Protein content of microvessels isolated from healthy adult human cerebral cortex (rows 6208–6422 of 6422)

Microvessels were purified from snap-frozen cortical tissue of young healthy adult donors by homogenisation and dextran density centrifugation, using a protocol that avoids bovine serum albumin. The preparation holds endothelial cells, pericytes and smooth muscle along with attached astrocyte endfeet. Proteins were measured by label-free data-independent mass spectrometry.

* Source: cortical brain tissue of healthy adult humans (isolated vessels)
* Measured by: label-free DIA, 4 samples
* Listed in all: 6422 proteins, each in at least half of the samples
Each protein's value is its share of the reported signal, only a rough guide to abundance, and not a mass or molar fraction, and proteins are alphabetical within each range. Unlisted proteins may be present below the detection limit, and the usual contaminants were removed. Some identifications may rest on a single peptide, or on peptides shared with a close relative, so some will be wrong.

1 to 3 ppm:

| gene name | protein name |
| --- | --- |
| ABCA5 | Cholesterol transporter ABCA5 |
| ABHD3 | Phospholipase ABHD3 |
| ABI3 | ABI gene family member 3 |
| ADHFE1 | Hydroxyacid-oxoacid transhydrogenase, mitochondrial |
| ARAF | Serine/threonine-protein kinase A-Raf |
| ASIC1 | Acid-sensing ion channel 1 |
| ATE1 | Arginyl-tRNA--protein transferase 1 |
| BSDC1 | BSD domain-containing protein 1 |
| CBL | E3 ubiquitin-protein ligase CBL |
| CCDC25 | Coiled-coil domain-containing protein 25 |
| CDH20 | Cadherin-20 |
| CDYL | Chromodomain Y-like protein |
| CIAO2B | Cytosolic iron-sulfur assembly component 2B |
| COL8A1 | Collagen alpha-1(VIII) chain |
| COMMD7 | COMM domain-containing protein 7 |
| COX11 | Cytochrome c oxidase assembly protein COX11, mitochondrial |
| CTDSPL | CTD small phosphatase-like protein |
| CTU1 | Cytoplasmic tRNA 2-thiolation protein 1 |
| DCP1A | mRNA-decapping enzyme 1A |
| DMKN | Dermokine |
| DNMT1 | DNA (cytosine-5)-methyltransferase 1 |
| DOCK11 | Dedicator of cytokinesis protein 11 |
| DPYD | Dihydropyrimidine dehydrogenase [NADP(+)] |
| DYNLT1 | Dynein light chain Tctex-type 1 |
| ELOA | Elongin-A |
| FAM98C | Protein FAM98C |
| FBXL2 | F-box/LRR-repeat protein 2 |
| FBXO7 | F-box only protein 7 |
| FCER1G | High affinity immunoglobulin epsilon receptor subunit gamma |
| FGD5 | FYVE, RhoGEF and PH domain-containing protein 5 |
| FYCO1 | FYVE and coiled-coil domain-containing protein 1 |
| GABRG2 | Gamma-aminobutyric acid receptor subunit gamma-2 |
| GOLGA2 | Golgin subfamily A member 2 |
| GRK5 | G protein-coupled receptor kinase 5 |
| HEATR6 | HEAT repeat-containing protein 6 |
| IFT25 | Intraflagellar transport protein 25 homolog |
| IGKV1-27/IGKV1-8/IGKV1-9 | Immunoglobulin kappa variable 1-27 |
| ING5 | Inhibitor of growth protein 5 |
| KCTD20 | BTB/POZ domain-containing protein KCTD20 |
| KIAA1549 | UPF0606 protein KIAA1549 |
| KMT2A | Histone-lysine N-methyltransferase 2A |
| LEPR | Leptin receptor |
| LY6D | Lymphocyte antigen 6D |
| MRPL30 | Large ribosomal subunit protein uL30m |
| MYRIP | Rab effector MyRIP |
| NAA30 | N-alpha-acetyltransferase 30 |
| NUDT14 | Uridine diphosphate glucose pyrophosphatase NUDT14 |
| OASL | 2'-5'-oligoadenylate synthase-like protein |
| OSBP2 | Oxysterol-binding protein 2 |
| OXNAD1 | Oxidoreductase NAD-binding domain-containing protein 1 |
| P4HTM | Transmembrane prolyl 4-hydroxylase |
| PAPOLA | Poly(A) polymerase alpha |
| PHF3 | PHD finger protein 3 |
| PHKG2 | Phosphorylase b kinase gamma catalytic chain, liver/testis isoform |
| PIH1D1 | PIH1 domain-containing protein 1 |
| PRPF40B | Pre-mRNA-processing factor 40 homolog B |
| PTMA | Prothymosin alpha |
| QRICH1 | Transcriptional regulator QRICH1 |
| QSOX1 | Sulfhydryl oxidase 1 |
| RASSF2 | Ras association domain-containing protein 2 |
| RPAP1 | RNA polymerase II-associated protein 1 |
| RSPRY1 | RING finger and SPRY domain-containing protein 1 |
| SFXN4 | Sideroflexin-4 |
| SHE | SH2 domain-containing adapter protein E |
| SLC24A4 | Sodium/potassium/calcium exchanger 4 |
| SLC39A14 | Metal cation symporter ZIP14 |
| SMG9 | Nonsense-mediated mRNA decay factor SMG9 |
| SNUPN | Snurportin-1 |
| SNX32 | Sorting nexin-32 |
| SSTR2 | Somatostatin receptor type 2 |
| SYNJ2 | Synaptojanin-2 |
| TADA2B | Transcriptional adapter 2-beta |
| THSD1 | Thrombospondin type-1 domain-containing protein 1 |
| TSC1 | Hamartin |
| UCKL1 | Uridine-cytidine kinase-like 1 |
| XK | Endoplasmic reticulum membrane adapter protein XK |
| ZEB2 | Zinc finger E-box-binding homeobox 2 |
| ZFYVE21 | Zinc finger FYVE domain-containing protein 21 |
| ZNF280D | Zinc finger protein 280D |

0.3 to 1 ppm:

| gene name | name |
| --- | --- |
| ACYP1 | Acylphosphatase-1 |
| AKAP10 | A-kinase anchor protein 10, mitochondrial |
| AMZ2 | Archaemetzincin-2 |
| ARHGEF10L | Rho guanine nucleotide exchange factor 10-like protein |
| ARID1B | AT-rich interactive domain-containing protein 1B |
| ATG4C | Cysteine protease ATG4C |
| ATN1 | Atrophin-1 |
| BCL2L2 | Bcl-2-like protein 2 |
| BICD2 | Protein bicaudal D homolog 2 |
| C2 | Complement C2 |
| C5orf24 | UPF0461 protein C5orf24 |
| CD33 | Myeloid cell surface antigen CD33 |
| CD4 | T-cell surface glycoprotein CD4 |
| CDH10 | Cadherin-10 |
| CDYL2 | Chromodomain Y-like protein 2 |
| CGRRF1 | Cell growth regulator with RING finger domain protein 1 |
| CHD1L | Chromodomain-helicase-DNA-binding protein 1-like |
| CHGB | Secretogranin-1 |
| CLEC1A | C-type lectin domain family 1 member A |
| CMTM6 | CKLF-like MARVEL transmembrane domain-containing protein 6 |
| COL3A1 | Collagen alpha-1(III) chain |
| COMMD9 | COMM domain-containing protein 9 |
| CRPPA | D-ribitol-5-phosphate cytidylyltransferase |
| CRTC1 | CREB-regulated transcription coactivator 1 |
| CSGALNACT1 | Chondroitin sulfate N-acetylgalactosaminyltransferase 1 |
| CUEDC1 | CUE domain-containing protein 1 |
| CYP2S1 | Cytochrome P450 2S1 |
| CYP46A1 | Cholesterol 24-hydroxylase |
| DCTD | Deoxycytidylate deaminase |
| DDX10 | Probable ATP-dependent RNA helicase DDX10 |
| DPT | Dermatopontin |
| DSE | Dermatan-sulfate epimerase |
| DUSP14 | Dual specificity protein phosphatase 14 |
| ELOVL4 | Very long chain fatty acid elongase 4 |
| ERCC4 | DNA repair endonuclease XPF |
| FBXO22 | F-box only protein 22 |
| FGFR2 | Fibroblast growth factor receptor 2 |
| FTSJ1 | tRNA (cytidine(32)/guanosine(34)-2'-O)-methyltransferase |
| FZR1 | Fizzy-related protein homolog |
| GGPS1 | Geranylgeranyl pyrophosphate synthase |
| GOLGA7B | Golgin subfamily A member 7B |
| GOPC | Golgi-associated PDZ and coiled-coil motif-containing protein |
| GPAM | Glycerol-3-phosphate acyltransferase 1, mitochondrial |
| GRM5 | Metabotropic glutamate receptor 5 |
| HIRA | Protein HIRA |
| HLA-DMB | HLA class II histocompatibility antigen, DM beta chain |
| IPO4 | Importin-4 |
| KAZN | Kazrin |
| KCNB1 | Potassium voltage-gated channel subfamily B member 1 |
| KIRREL3 | Kin of IRRE-like protein 3 |
| LCP2 | Lymphocyte cytosolic protein 2 |
| LEPROT | Leptin receptor gene-related protein |
| LIFR | Leukemia inhibitory factor receptor |
| LILRB1 | Leukocyte immunoglobulin-like receptor subfamily B member 1 |
| LRG1 | Leucine-rich alpha-2-glycoprotein |
| LRRC75A | Leucine-rich repeat-containing protein 75A |
| LYRM4 | LYR motif-containing protein 4 |
| MARS2 | Methionine--tRNA ligase, mitochondrial |
| MCMBP | Mini-chromosome maintenance complex-binding protein |
| MDC1 | Mediator of DNA damage checkpoint protein 1 |
| MDGA2 | MAM domain-containing glycosylphosphatidylinositol anchor protein 2 |
| MED30 | Mediator of RNA polymerase II transcription subunit 30 |
| MEPCE | 7SK snRNA methylphosphate capping enzyme |
| MFSD5 | Molybdate-anion transporter |
| MMRN1 | Multimerin-1 |
| MORC3 | MORC family CW-type zinc finger protein 3 |
| MTR | Methionine synthase |
| MYL6B | Myosin light chain 6B |
| NAA25 | N-alpha-acetyltransferase 25, NatB auxiliary subunit |
| NDFIP2 | NEDD4 family-interacting protein 2 |
| OAS1 | 2'-5'-oligoadenylate synthase 1 |
| PARP14 | Protein mono-ADP-ribosyltransferase PARP14 |
| PBX1 | Pre-B-cell leukemia transcription factor 1 |
| PCDH19 | Protocadherin-19 |
| PDCD7 | Programmed cell death protein 7 |
| PEX12 | Peroxisome assembly protein 12 |
| PGLYRP2 | N-acetylmuramoyl-L-alanine amidase |
| PHLPP1 | PH domain leucine-rich repeat-containing protein phosphatase 1 |
| PIGQ | Phosphatidylinositol N-acetylglucosaminyltransferase subunit Q |
| PITPNM3 | Membrane-associated phosphatidylinositol transfer protein 3 |
| PLAAT3 | Phospholipase A and acyltransferase 3 |
| PLS1 | Plastin-1 |
| PNMA2 | Paraneoplastic antigen Ma2 |
| PPP2R2B | Serine/threonine-protein phosphatase 2A 55 kDa regulatory subunit B beta isoform |
| PRPF38B | Pre-mRNA-splicing factor 38B |
| PTK7 | Inactive tyrosine-protein kinase 7 |
| PTPRN | Receptor-type tyrosine-protein phosphatase-like N |
| RARRES2 | Retinoic acid receptor responder protein 2 |
| RASA4B/RASA4 | Ras GTPase-activating protein 4B |
| RFC1 | Replication factor C subunit 1 |
| RIC8B | Chaperone Ric-8B |
| RIMS1 | Regulating synaptic membrane exocytosis protein 1 |
| RRP15 | RRP15-like protein |
| SCAF1 | Splicing factor, arginine/serine-rich 19 |
| SCG5 | Neuroendocrine protein 7B2 |
| SDE2 | Splicing regulator SDE2 |
| SEMA6A | Semaphorin-6A |
| SERPINA4 | Kallistatin |
| SETD1A | Histone-lysine N-methyltransferase SETD1A |
| SFRP1 | Secreted frizzled-related protein 1 |
| SH2D5 | SH2 domain-containing protein 5 |
| SHROOM2 | Protein Shroom2 |
| SLC25A26 | Mitochondrial S-adenosylmethionine carrier protein |
| SLC9A2 | Sodium/hydrogen exchanger 2 |
| SLCO2A1 | Solute carrier organic anion transporter family member 2A1 |
| SNX7 | Sorting nexin-7 |
| SPEN | Msx2-interacting protein |
| SRR | Serine racemase |
| SS18L1 | Calcium-responsive transactivator |
| ST8SIA3 | Alpha-N-acetylneuraminate alpha-2,8-sialyltransferase ST8SIA3 |
| TASOR | Protein TASOR |
| TBR1 | T-box brain protein 1 |
| THAP12 | 52 kDa repressor of the inhibitor of the protein kinase |
| THG1L | Probable tRNA(His) guanylyltransferase |
| TMEM178B | Transmembrane protein 178B |
| TMEM204 | Transmembrane protein 204 |
| TMTC2 | Protein O-mannosyl-transferase TMTC2 |
| TNFRSF21 | Tumor necrosis factor receptor superfamily member 21 |
| TOMM34 | Mitochondrial import receptor subunit TOM34 |
| TRPC3 | Short transient receptor potential channel 3 |
| TTC38 | Tetratricopeptide repeat protein 38 |
| TUFT1 | Tuftelin |
| TUT7 | Terminal uridylyltransferase 7 |
| UBE2E2 | Ubiquitin-conjugating enzyme E2 E2 |
| UBR3 | E3 ubiquitin-protein ligase UBR3 |
| UBR5 | E3 ubiquitin-protein ligase UBR5 |
| UBTD2 | Ubiquitin domain-containing protein 2 |
| URB1 | Nucleolar pre-ribosomal-associated protein 1 |
| USP25 | Ubiquitin carboxyl-terminal hydrolase 25 |
| WDR59 | GATOR2 complex protein WDR59 |
| YTHDF2 | YTH domain-containing family protein 2 |
| ZBTB20 | Zinc finger and BTB domain-containing protein 20 |
| ZNF385A | Zinc finger protein 385A |
| ZNF512B | Zinc finger protein 512B |
| ZNF687 | Zinc finger protein 687 |

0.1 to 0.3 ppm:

| gene | protein name |
| --- | --- |
| SLC39A12 | Zinc transporter ZIP12 |